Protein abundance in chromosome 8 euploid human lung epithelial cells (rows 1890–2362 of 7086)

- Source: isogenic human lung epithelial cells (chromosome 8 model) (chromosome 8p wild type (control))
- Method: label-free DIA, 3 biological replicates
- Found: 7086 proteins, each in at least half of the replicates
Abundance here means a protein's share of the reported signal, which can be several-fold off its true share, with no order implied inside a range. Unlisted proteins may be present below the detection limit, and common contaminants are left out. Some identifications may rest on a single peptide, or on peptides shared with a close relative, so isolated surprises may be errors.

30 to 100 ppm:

| Gene | Name |
| --- | --- |
| AACS | Acetoacetyl-CoA synthetase |
| AAMP | Angio-associated migratory cell protein |
| AARS2 | Alanine--tRNA ligase, mitochondrial |
| ABHD11 | sn-1-specific diacylglycerol lipase ABHD11 |
| ABHD14B | Putative protein-lysine deacylase ABHD14B |
| ACBD3 | Golgi resident protein GCP60 |
| ACOT13 | Acyl-coenzyme A thioesterase 13 |
| ACSL4 | Long-chain-fatty-acid--CoA ligase 4 |
| ADIRF | Adipogenesis regulatory factor |
| ADISSP | Adipose-secreted signaling protein |
| ADPGK | ADP-dependent glucokinase |
| ADSL | Adenylosuccinate lyase |
| AFTPH | Aftiphilin |
| AGFG1 | Arf-GAP domain and FG repeat-containing protein 1 |
| AKAP12 | A-kinase anchor protein 12 |
| AKAP9 | A-kinase anchor protein 9 |
| AKR1B10 | Aldo-keto reductase family 1 member B10 |
| AKR1C1 | Aldo-keto reductase family 1 member C1 |
| AKT1 | RAC-alpha serine/threonine-protein kinase |
| ALDH3A2 | Aldehyde dehydrogenase family 3 member A2 |
| ALDH4A1 | Delta-1-pyrroline-5-carboxylate dehydrogenase, mitochondrial |
| ALDH5A1 | Succinate-semialdehyde dehydrogenase, mitochondrial |
| ALG2 | Alpha-1,3/1,6-mannosyltransferase ALG2 |
| ANAPC10 | Anaphase-promoting complex subunit 10 |
| ANKFY1 | Rabankyrin-5 |
| ANKHD1 | Ankyrin repeat and KH domain-containing protein 1 |
| ANXA6 | Annexin A6 |
| AP3B1 | AP-3 complex subunit beta-1 |
| AP3D1 | AP-3 complex subunit delta-1 |
| APOL2 | Apolipoprotein L2 |
| ARAP1 | Arf-GAP with Rho-GAP domain, ANK repeat and PH domain-containing protein 1 |
| ARFIP1 | Arfaptin-1 |
| ARGLU1 | Arginine and glutamate-rich protein 1 |
| ARK2N | Protein ARK2N |
| ARL6IP1 | ADP-ribosylation factor-like protein 6-interacting protein 1 |
| ARL8A | ADP-ribosylation factor-like protein 8A |
| ARPC1A | Actin-related protein 2/3 complex subunit 1A |
| ASPH | Aspartyl/asparaginyl beta-hydroxylase |
| ATAD3B | ATPase family AAA domain-containing protein 3B |
| ATL3 | Atlastin-3 |
| ATP5MJ | ATP synthase F(0) complex subunit j, mitochondrial |
| ATP6V1H | V-type proton ATPase subunit H |
| AVP | Vasopressin-neurophysin 2-copeptin |
| BAG2 | BAG family molecular chaperone regulator 2 |
| BAZ1B | Tyrosine-protein kinase BAZ1B |
| BCAR1 | Breast cancer anti-estrogen resistance protein 1 |
| BCAS2 | Pre-mRNA-splicing factor SPF27 |
| BCAT2 | Branched-chain-amino-acid aminotransferase, mitochondrial |
| BIN1 | Myc box-dependent-interacting protein 1 |
| BIRC2 | Baculoviral IAP repeat-containing protein 2 |
| BRI3BP | BRI3-binding protein |
| CA2 | Carbonic anhydrase 2 |
| CASP3 | Caspase-3 |
| CCDC6 | Coiled-coil domain-containing protein 6 |
| CCDC86 | Coiled-coil domain-containing protein 86 |
| CD109 | CD109 antigen |
| CD151 | CD151 antigen |
| CD81 | CD81 antigen |
| CDC42SE2 | CDC42 small effector protein 2 |
| CEBPB | CCAAT/enhancer-binding protein beta |
| CEBPZ | CCAAT/enhancer-binding protein zeta |
| CELF1 | CUGBP Elav-like family member 1 |
| CENPF | Centromere protein F |
| CHERP | Calcium homeostasis endoplasmic reticulum protein |
| CHLSN | Protein cholesin |
| CHMP1A | Charged multivesicular body protein 1a |
| CIAO1 | Probable cytosolic iron-sulfur protein assembly protein CIAO1 |
| CISD1 | CDGSH iron-sulfur domain-containing protein 1 |
| CISD2 | CDGSH iron-sulfur domain-containing protein 2 |
| CLINT1 | Clathrin interactor 1 |
| CMAS | N-acylneuraminate cytidylyltransferase |
| CMBL | Carboxymethylenebutenolidase homolog |
| CNN3 | Calponin-3 |
| CNP | 2',3'-cyclic-nucleotide 3'-phosphodiesterase |
| COA4 | Cytochrome c oxidase assembly factor 4 homolog, mitochondrial |
| COG2 | Conserved oligomeric Golgi complex subunit 2 |
| COPS7A | COP9 signalosome complex subunit 7a |
| CPD | Carboxypeptidase D |
| CPPED1 | Serine/threonine-protein phosphatase CPPED1 |
| CPSF2 | Cleavage and polyadenylation specificity factor subunit 2 |
| CPSF3 | Cleavage and polyadenylation specificity factor subunit 3 |
| CRK | Adapter molecule crk |
| CSNK1D | Casein kinase I isoform delta |
| CSNK2A2 | Casein kinase II subunit alpha' |
| CSTF3 | Cleavage stimulation factor subunit 3 |
| CTSA | Lysosomal protective protein |
| CTSL | Procathepsin L |
| CUL1 | Cullin-1 |
| CWC15 | Spliceosome-associated protein CWC15 homolog |
| CZIB | CXXC motif containing zinc binding protein |
| DCTD | Deoxycytidylate deaminase |
| DCTN3 | Dynactin subunit 3 |
| DCUN1D1 | DCN1-like protein 1 |
| DDRGK1 | DDRGK domain-containing protein 1 |
| DDX23 | Probable ATP-dependent RNA helicase DDX23 |
| DDX24 | ATP-dependent RNA helicase DDX24 |
| DDX49 | Probable ATP-dependent RNA helicase DDX49 |
| DDX56 | Probable ATP-dependent RNA helicase DDX56 |
| DERA | Deoxyribose-phosphate aldolase |
| DHRS4 | Dehydrogenase/reductase SDR family member 4 |
| DHX16 | Pre-mRNA-splicing factor ATP-dependent RNA helicase DHX16 |
| DIMT1 | Dimethyladenosine transferase |
| DLG1 | Disks large homolog 1 |
| DNMT1 | DNA (cytosine-5)-methyltransferase 1 |
| DOCK7 | Dedicator of cytokinesis protein 7 |
| DOHH | Deoxyhypusine hydroxylase |
| DPYSL3 | Dihydropyrimidinase-related protein 3 |
| DR1 | Protein Dr1 |
| DSG2 | Desmoglein-2 |
| DTD1 | D-aminoacyl-tRNA deacylase 1 |
| DYM | Dymeclin |
| DYNC1LI1 | Cytoplasmic dynein 1 light intermediate chain 1 |
| ECE2 |  |
| ECHDC1 | Ethylmalonyl-CoA decarboxylase |
| EEA1 | Early endosome antigen 1 |
| EIF2B4 | Translation initiation factor eIF2B subunit delta |
| EIF2B5 | Translation initiation factor eIF2B subunit epsilon |
| EIF2D | Eukaryotic translation initiation factor 2D |
| ELP3 | Elongator complex protein 3 |
| EMC2 | ER membrane protein complex subunit 2 |
| EMC6 | ER membrane protein complex subunit 6 |
| EML2 | Echinoderm microtubule-associated protein-like 2 |
| EML4 | Echinoderm microtubule-associated protein-like 4 |
| ENY2 | Transcription and mRNA export factor ENY2 |
| EPB41L2 | Band 4.1-like protein 2 |
| EPHB4 | Ephrin type-B receptor 4 |
| ERGIC3 | Endoplasmic reticulum-Golgi intermediate compartment protein 3 |
| ESYT2 | Extended synaptotagmin-2 |
| EXOC4 | Exocyst complex component 4 |
| EXOSC2 | Exosome complex component RRP4 |
| EXOSC3 | Exosome complex component RRP40 |
| EXOSC4 | Exosome complex component RRP41 |
| EXOSC9 | Exosome complex component RRP45 |
| F3 | Tissue factor |
| FAF1 | FAS-associated factor 1 |
| FAM162A | Protein FAM162A |
| FAM50A | Protein FAM50A |
| FARP2 | FERM, ARHGEF and pleckstrin domain-containing protein 2 |
| FHOD3 | FH1/FH2 domain-containing protein 3 |
| FIP1L1 | Pre-mRNA 3'-end-processing factor FIP1 |
| FKBP11 | Peptidyl-prolyl cis-trans isomerase FKBP11 |
| FKBP8 | Peptidyl-prolyl cis-trans isomerase FKBP8 |
| FLAD1 | FAD synthase |
| FNTA | Protein farnesyltransferase/geranylgeranyltransferase type-1 subunit alpha |
| FUCA1 | Tissue alpha-L-fucosidase |
| GABARAPL2 | Gamma-aminobutyric acid receptor-associated protein-like 2 |
| GALK1 | Galactokinase |
| GATD3 | Glutamine amidotransferase-like class 1 domain-containing protein 3, mitochondrial |
| GBA1 | Lysosomal acid glucosylceramidase |
| GCLC | Glutamate--cysteine ligase catalytic subunit |
| GCLM | Glutamate--cysteine ligase regulatory subunit |
| GDA | Guanine deaminase |
| GET4 | Golgi to ER traffic protein 4 homolog |
| GGH | Gamma-glutamyl hydrolase |
| GLRX5 | Glutaredoxin-related protein 5, mitochondrial |
| GLUL | Glutamine synthetase |
| GM2A | Ganglioside GM2 activator |
| GMDS | GDP-mannose 4,6 dehydratase |
| GMNN | Geminin |
| GNG5 | Guanine nucleotide-binding protein G(I)/G(S)/G(O) subunit gamma-5 |
| GNS | N-acetylglucosamine-6-sulfatase |
| GOPC | Golgi-associated PDZ and coiled-coil motif-containing protein |
| GPRC5A | Retinoic acid-induced protein 3 |
| GRB2 | Growth factor receptor-bound protein 2 |
| GSTM3 | Glutathione S-transferase Mu 3 |
| GTF2F1 | General transcription factor IIF subunit 1 |
| GTF2F2 | General transcription factor IIF subunit 2 |
| GYG1 | Glycogenin-1 |
| HAGH | Hydroxyacylglutathione hydrolase, mitochondrial |
| HDDC2 | 5'-deoxynucleotidase HDDC2 |
| HDHD5 | Haloacid dehalogenase-like hydrolase domain-containing 5 |
| HEXA | Beta-hexosaminidase subunit alpha |
| HEXIM1 | Protein HEXIM1 |
| HGH1 | Protein HGH1 homolog |
| HIKESHI | Protein Hikeshi |
| HINT2 | Adenosine 5'-monophosphoramidase HINT2 |
| HNRNPH2 | Heterogeneous nuclear ribonucleoprotein H2 |
| HSPA1L | Heat shock 70 kDa protein 1-like |
| HYPK | Huntingtin-interacting protein K |
| IDH3B | Isocitrate dehydrogenase [NAD] subunit beta, mitochondrial |
| IFIT1 | Antiviral innate immune response effector IFIT1 |
| IFIT3 | Interferon-induced protein with tetratricopeptide repeats 3 |
| IFITM3 | Interferon-induced transmembrane protein 3 |
| IGBP1 | Immunoglobulin-binding protein 1 |
| ILK | Scaffold protein ILK |
| ILKAP | Integrin-linked kinase-associated serine/threonine phosphatase 2C |
| IMP3 | U3 small nucleolar ribonucleoprotein protein IMP3 |
| IMUP | Immortalization up-regulated protein |
| ISG20L2 | Interferon-stimulated 20 kDa exonuclease-like 2 |
| ISOC2 | Isochorismatase domain-containing protein 2 |
| ITCH | E3 ubiquitin-protein ligase Itchy homolog |
| IVD | Isovaleryl-CoA dehydrogenase, mitochondrial |
| IWS1 | Protein IWS1 homolog |
| KIAA1217 | Sickle tail protein homolog |
| KIF20A | Kinesin-like protein KIF20A |
| KLC1 | Kinesin light chain 1 |
| KLC2 | Kinesin light chain 2 |
| LAMA5 | Laminin subunit alpha-5 |
| LAMC1 | Laminin subunit gamma-1 |
| LARP4 | La-related protein 4 |
| LIMS1 | LIM and senescent cell antigen-like-containing domain protein 1 |
| LMAN1 | Protein ERGIC-53 |
| LNPEP | Leucyl-cystinyl aminopeptidase |
| LRBA | Lipopolysaccharide-responsive and beige-like anchor protein |
| LSM7 | U6 snRNA-associated Sm-like protein LSm7 |
| LYPLA2 | Acyl-protein thioesterase 2 |
| LYPLAL1 | Lysophospholipase-like protein 1 |
| MACROH2A2 | Core histone macro-H2A.2 |
| MAP4K4 | Mitogen-activated protein kinase kinase kinase kinase 4 |
| MARCKSL1 | MARCKS-related protein |
| MBOAT7 | Membrane-bound acylglycerophosphatidylinositol O-acyltransferase MBOAT7 |
| MDC1 | Mediator of DNA damage checkpoint protein 1 |
| MEA1 | Male-enhanced antigen 1 |
| MEPCE | 7SK snRNA methylphosphate capping enzyme |
| METAP1 | Methionine aminopeptidase 1 |
| MGAT1 | Alpha-1,3-mannosyl-glycoprotein 2-beta-N-acetylglucosaminyltransferase |
| MGST3 | Glutathione S-transferase 3, mitochondrial |
| MMP14 | Matrix metalloproteinase-14 |
| MOB4 | MOB-like protein phocein |
| MPST | 3-mercaptopyruvate sulfurtransferase |
| MRI1 | Methylthioribose-1-phosphate isomerase |
| MRPL1 | Large ribosomal subunit protein uL1m |
| MRPL13 | Large ribosomal subunit protein uL13m |
| MRPL18 | Large ribosomal subunit protein uL18m |
| MRPL2 | Large ribosomal subunit protein uL2m |
| MRPL20 | Large ribosomal subunit protein bL20m |
| MRPL21 | Large ribosomal subunit protein bL21m |
| MRPL4 | Large ribosomal subunit protein uL4m |
| MRPL40 | Large ribosomal subunit protein mL40 |
| MRPL43 | Large ribosomal subunit protein mL43 |
| MRPL50 | Large ribosomal subunit protein mL50 |
| MRPL58 | Large ribosomal subunit protein mL62 |
| MRPL9 | Large ribosomal subunit protein bL9m |
| MRPS10 | Small ribosomal subunit protein uS10m |
| MRPS11 | Small ribosomal subunit protein uS11m |
| MRPS15 | Small ribosomal subunit protein uS15m |
| MRPS2 | Small ribosomal subunit protein uS2m |
| MRPS28 | Small ribosomal subunit protein bS1m |
| MRPS5 | Small ribosomal subunit protein uS5m |
| MRPS9 | Small ribosomal subunit protein uS9m |
| MRRF | Ribosome-recycling factor, mitochondrial |
| MT1E | Metallothionein-1E |
| MTG1 | Mitochondrial ribosome-associated GTPase 1 |
| MTM1 | Myotubularin |
| MTMR6 | Phosphatidylinositol-3,5-bisphosphate 3-phosphatase MTMR6 |
| MTX1 | Metaxin-1 |
| MVK | Mevalonate kinase |
| MYO1E | Unconventional myosin-Ie |
| NCAPG | Condensin complex subunit 3 |
| NCKAP1 | Nck-associated protein 1 |
| NCOA5 | Nuclear receptor coactivator 5 |
| NDUFA11 | NADH dehydrogenase [ubiquinone] 1 alpha subcomplex subunit 11 |
| NDUFA2 | NADH dehydrogenase [ubiquinone] 1 alpha subcomplex subunit 2 |
| NDUFA3 | NADH dehydrogenase [ubiquinone] 1 alpha subcomplex subunit 3 |
| NDUFAF4 | NADH dehydrogenase [ubiquinone] 1 alpha subcomplex assembly factor 4 |
| NDUFB3 | NADH dehydrogenase [ubiquinone] 1 beta subcomplex subunit 3 |
| NDUFB4 | NADH dehydrogenase [ubiquinone] 1 beta subcomplex subunit 4 |
| NDUFB6 | NADH dehydrogenase [ubiquinone] 1 beta subcomplex subunit 6 |
| NDUFB9 | NADH dehydrogenase [ubiquinone] 1 beta subcomplex subunit 9 |
| NDUFC2 | NADH dehydrogenase [ubiquinone] 1 subunit C2 |
| NDUFS5 | NADH dehydrogenase [ubiquinone] iron-sulfur protein 5 |
| NDUFS7 | NADH dehydrogenase [ubiquinone] iron-sulfur protein 7, mitochondrial |
| NHLRC2 | NHL repeat-containing protein 2 |
| NIPSNAP1 | Protein NipSnap homolog 1 |
| NKIRAS2 | NF-kappa-B inhibitor-interacting Ras-like protein 2 |
| NOC3L | Nucleolar complex protein 3 homolog |
| NOL11 | Nucleolar protein 11 |
| NOL6 | Nucleolar protein 6 |
| NOP16 | Nucleolar protein 16 |
| NPEPL1 | Probable aminopeptidase NPEPL1 |
| NPM3 | Nucleoplasmin-3 |
| NQO1 | NAD(P)H dehydrogenase [quinone] 1 |
| NRDC | Nardilysin |
| NT5E | 5'-nucleotidase |
| NUDCD1 | NudC domain-containing protein 1 |
| NUFIP2 | FMR1-interacting protein NUFIP2 |
| NUP107 | Nuclear pore complex protein Nup107 |
| NUP153 | Nuclear pore complex protein Nup153 |
| NUP160 | Nuclear pore complex protein Nup160 |
| NUP214 | Nuclear pore complex protein Nup214 |
| NUP43 | Nucleoporin Nup43 |
| NUP50 | Nuclear pore complex protein Nup50 |
| NUP54 | Nucleoporin p54 |
| NUP58 | Nucleoporin p58/p45 |
| NUP85 | Nuclear pore complex protein Nup85 |
| NUP88 | Nuclear pore complex protein Nup88 |
| OGA | Protein O-GlcNAcase |
| OPA1 | Dynamin-like GTPase OPA1, mitochondrial |
| OSBP | Oxysterol-binding protein 1 |
| OXCT1 | Succinyl-CoA:3-ketoacid coenzyme A transferase 1, mitochondrial |
| P4HA1 | Prolyl 4-hydroxylase subunit alpha-1 |
| PAK1 | Serine/threonine-protein kinase PAK 1 |
| PAK1IP1 | p21-activated protein kinase-interacting protein 1 |
| PALM2AKAP2 | PALM2-AKAP2 fusion protein |
| PAPOLA | Poly(A) polymerase alpha |
| PAPSS1 | Bifunctional 3'-phosphoadenosine 5'-phosphosulfate synthase 1 |
| PAXX | Protein PAXX |
| PC | Pyruvate carboxylase, mitochondrial |
| PCYT1A | Choline-phosphate cytidylyltransferase A |
| PDCD11 | Protein RRP5 homolog |
| PDS5A | Sister chromatid cohesion protein PDS5 homolog A |
| PEF1 | Peflin |
| PELP1 | Proline-, glutamic acid- and leucine-rich protein 1 |
| PEPD | Xaa-Pro dipeptidase |
| PGM3 | Phosphoacetylglucosamine mutase |
| PICALM | Phosphatidylinositol-binding clathrin assembly protein |
| PIN1 | Peptidyl-prolyl cis-trans isomerase NIMA-interacting 1 |
| PLEKHA5 | Pleckstrin homology domain-containing family A member 5 |
| PML | Protein PML |
| PNO1 | RNA-binding protein PNO1 |
| PNPO | Pyridoxine-5'-phosphate oxidase |
| POLE3 | DNA polymerase epsilon subunit 3 |
| POLR1C | DNA-directed RNA polymerases I and III subunit RPAC1 |
| POLR2B | DNA-directed RNA polymerase II subunit RPB2 |
| POLR2C | DNA-directed RNA polymerase II subunit RPB3 |
| POLR2L | DNA-directed RNA polymerases I, II, and III subunit RPABC5 |
| POLR3C | DNA-directed RNA polymerase III subunit RPC3 |
| PON2 | Serum paraoxonase/arylesterase 2 |
| PPIC | Peptidyl-prolyl cis-trans isomerase C |
| PPIG | Peptidyl-prolyl cis-trans isomerase G |
| PPIL3 | Peptidyl-prolyl cis-trans isomerase-like 3 |
| PPP1CC | Serine/threonine-protein phosphatase PP1-gamma catalytic subunit |
| PPP1R12A | Protein phosphatase 1 regulatory subunit 12A |
| PPP1R2 | Protein phosphatase inhibitor 2 |
| PPP1R21 | Protein phosphatase 1 regulatory subunit 21 |
| PPP4C | Serine/threonine-protein phosphatase 4 catalytic subunit |
| PPP4R1 | Serine/threonine-protein phosphatase 4 regulatory subunit 1 |
| PRKAA1 | 5'-AMP-activated protein kinase catalytic subunit alpha-1 |
| PRKAG1 | 5'-AMP-activated protein kinase subunit gamma-1 |
| PRKAR1A | cAMP-dependent protein kinase type I-alpha regulatory subunit |
| PRMT3 | Protein arginine N-methyltransferase 3 |
| PRPF31 | U4/U6 small nuclear ribonucleoprotein Prp31 |
| PRPF38A | Pre-mRNA-splicing factor 38A |
| PRR12 | Proline-rich protein 12 |
| PRRC1 | Protein PRRC1 |
| PRRC2A | Protein PRRC2A |
| PSMB8 | Proteasome subunit beta type-8 |
| PSMG1 | Proteasome assembly chaperone 1 |
| PSPH | Phosphoserine phosphatase |
| PTCD3 | Small ribosomal subunit protein mS39 |
| PTPN11 | Tyrosine-protein phosphatase non-receptor type 11 |
| PTPRK | Receptor-type tyrosine-protein phosphatase kappa |
| PUDP | Pseudouridine-5'-phosphatase |
| PURA | Transcriptional activator protein Pur-alpha |
| PYCR3 | Pyrroline-5-carboxylate reductase 3 |
| RAB22A | Ras-related protein Rab-22A |
| RAB27B | Ras-related protein Rab-27B |
| RAB35 | Ras-related protein Rab-35 |
| RAB3GAP1 | Rab3 GTPase-activating protein catalytic subunit |
| RAB8A | Ras-related protein Rab-8A |
| RABGGTB | Geranylgeranyl transferase type-2 subunit beta |
| RAD21 | Double-strand-break repair protein rad21 homolog |
| RAP2B | Ras-related protein Rap-2b |
| RAVER1 | Ribonucleoprotein PTB-binding 1 |
| RBM10 | RNA-binding protein 10 |
| RBM25 | RNA-binding protein 25 |
| RBM28 | RNA-binding protein 28 |
| RBM4 | RNA-binding protein 4 |
| RDH11 | Retinol dehydrogenase 11 |
| REEP5 | Receptor expression-enhancing protein 5 |
| RFC3 | Replication factor C subunit 3 |
| RFT1 | Man(5)GlcNAc(2)-PP-dolichol translocation protein RFT1 |
| RIGI | Antiviral innate immune response receptor RIG-I |
| RIN1 | Ras and Rab interactor 1 |
| RNF126 | E3 ubiquitin-protein ligase RNF126 |
| RNMT | mRNA cap guanine-N(7) methyltransferase |
| RPL36AL | Ribosomal protein eL42-like |
| RPRD1A | Regulation of nuclear pre-mRNA domain-containing protein 1A |
| RPRD2 | Regulation of nuclear pre-mRNA domain-containing protein 2 |
| RPS6KA1 | Ribosomal protein S6 kinase alpha-1 |
| RRAS | Ras-related protein R-Ras |
| RRP1 | Ribosomal RNA processing protein 1 homolog A |
| RRP15 | RRP15-like protein |
| RRP1B | Ribosomal RNA processing protein 1 homolog B |
| RUFY1 | RUN and FYVE domain-containing protein 1 |
| SAMD9 | Sterile alpha motif domain-containing protein 9 |
| SAP30BP | SAP30-binding protein |
| SAR1B | Small COPII coat GTPase SAR1B |
| SARS2 | Serine--tRNA ligase, mitochondrial |
| SCAMP3 | Secretory carrier-associated membrane protein 3 |
| SCFD1 | Sec1 family domain-containing protein 1 |
| SCO1 | Protein SCO1 homolog, mitochondrial |
| SCOC | Short coiled-coil protein |
| SCYL1 | N-terminal kinase-like protein |
| SDHB | Succinate dehydrogenase [ubiquinone] iron-sulfur subunit, mitochondrial |
| SEC14L2 | SEC14-like protein 2 |
| SEC16A | Protein transport protein Sec16A |
| SEC23B | Protein transport protein Sec23B |
| SEC62 | Translocation protein SEC62 |
| SELENOH | Selenoprotein H |
| SFXN2 | Sideroflexin-2 |
| SGPL1 | Sphingosine-1-phosphate lyase 1 |
| SH3GLB2 | Endophilin-B2 |
| SH3PXD2B | SH3 and PX domain-containing protein 2B |
| SLC16A1 | Monocarboxylate transporter 1 |
| SLC25A10 | Mitochondrial dicarboxylate carrier |
| SLC35A4 | SLC35A4 upstream open reading frame protein |
| SLIRP | SRA stem-loop-interacting RNA-binding protein, mitochondrial |
| SMAD2 | Mothers against decapentaplegic homolog 2 |
| SMARCC1 | SWI/SNF complex subunit SMARCC1 |
| SMCHD1 | Structural maintenance of chromosomes flexible hinge domain-containing protein 1 |
| SNAP23 | Synaptosomal-associated protein 23 |
| SNAP29 | Synaptosomal-associated protein 29 |
| SNCG | Gamma-synuclein |
| SNX5 | Sorting nexin-5 |
| SNX6 | Sorting nexin-6 |
| SPTLC1 | Serine palmitoyltransferase 1 |
| SRSF5 | Serine/arginine-rich splicing factor 5 |
| SSH3 | Protein phosphatase Slingshot homolog 3 |
| SSR3 | Translocon-associated protein subunit gamma |
| STIM1 | Stromal interaction molecule 1 |
| STK4 | Serine/threonine-protein kinase 4 |
| STUB1 | E3 ubiquitin-protein ligase CHIP |
| STXBP2 | Syntaxin-binding protein 2 |
| SUMO2 | Small ubiquitin-related modifier 2 |
| SUZ12 | Polycomb protein SUZ12 |
| SYNGR2 | Synaptogyrin-2 |
| TBL2 | Transducin beta-like protein 2 |
| TDRD7 | Tudor domain-containing protein 7 |
| TEX264 | Testis-expressed protein 264 |
| THOC2 | THO complex subunit 2 |
| TIMM22 | Mitochondrial import inner membrane translocase subunit Tim22 |
| TKFC | Triokinase/FMN cyclase |
| TM9SF4 | Transmembrane 9 superfamily member 4 |
| TMED5 | Transmembrane emp24 domain-containing protein 5 |
| TMEM126A | Transmembrane protein 126A |
| TMEM165 | Putative divalent cation/proton antiporter TMEM165 |
| TMX3 | Protein disulfide-isomerase TMX3 |
| TOR1AIP1 | Torsin-1A-interacting protein 1 |
| TOX4 | TOX high mobility group box family member 4 |
| TPMT | Thiopurine S-methyltransferase |
| TPX2 | Targeting protein for Xklp2 |
| TRAM1 | Translocating chain-associated membrane protein 1 |
| TRIP12 | E3 ubiquitin-protein ligase TRIP12 |
| TRIP13 | Pachytene checkpoint protein 2 homolog |
| TRIP6 | Thyroid receptor-interacting protein 6 |
| TRIR | Telomerase RNA component interacting RNase |
| TRMT6 | tRNA (adenine(58)-N(1))-methyltransferase non-catalytic subunit TRM6 |
| TSG101 | Tumor susceptibility gene 101 protein |
| TTC9C | Tetratricopeptide repeat protein 9C |
| TUBGCP2 | Gamma-tubulin complex component 2 |
| TVP23C/TVP23B | Golgi apparatus membrane protein TVP23 homolog C |
| TXLNA | Alpha-taxilin |
| TXLNG | Gamma-taxilin |
| U2SURP | U2 snRNP-associated SURP motif-containing protein |
| UAP1 | UDP-N-acetylhexosamine pyrophosphorylase |
| UBA5 | Ubiquitin-like modifier-activating enzyme 5 |
| UBE2E1 | Ubiquitin-conjugating enzyme E2 E1 |
| UBE2T | Ubiquitin-conjugating enzyme E2 T |
| UBTF | Nucleolar transcription factor 1 |
| UGDH | UDP-glucose 6-dehydrogenase |
| UQCC1 | Ubiquinol-cytochrome c reductase complex assembly factor 1 |
| UQCC2 | Ubiquinol-cytochrome c reductase complex assembly factor 2 |
| URM1 | Ubiquitin-related modifier 1 |
| USP7 | Ubiquitin carboxyl-terminal hydrolase 7 |
| UTP4 | U3 small nucleolar RNA-associated protein 4 homolog |
| VAMP7 | Vesicle-associated membrane protein 7 |
| VPS28 | Vacuolar protein sorting-associated protein 28 homolog |
| VPS33B | Vacuolar protein sorting-associated protein 33B |
| VPS37A | Vacuolar protein sorting-associated protein 37A |
| WBP11 | WW domain-binding protein 11 |
| WDR12 | Ribosome biogenesis protein WDR12 |
| WDR43 | WD repeat-containing protein 43 |
| WDR5 | WD repeat-containing protein 5 |
| WDR74 | WD repeat-containing protein 74 |
| WDR82 | WD repeat-containing protein 82 |
| YIF1A | Protein YIF1A |
| YTHDF2 | YTH domain-containing family protein 2 |
| ZC3H14 | Zinc finger CCCH domain-containing protein 14 |
| ZCCHC8 | Zinc finger CCHC domain-containing protein 8 |
| ZFPL1 | Zinc finger protein-like 1 |
| ZNF326 | DBIRD complex subunit ZNF326 |
| ZNFX1 | NFX1-type zinc finger-containing protein 1 |